# 17-Methyloctadecanoic acid

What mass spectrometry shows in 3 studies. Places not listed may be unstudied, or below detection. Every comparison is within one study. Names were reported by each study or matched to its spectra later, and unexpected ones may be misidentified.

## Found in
* head (Drosophila melanogaster) — 1 study
* feces (Homo sapiens) — 1 study
* stool culture (microbial community) — 1 study

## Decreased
* vegan diet vs omnivore diet, day 5 — blood plasma of healthy adult volunteers — 1.8× (n=9)
* vegan diet vs omnivore diet — stool of healthy adult volunteers — 2.1× (n=8)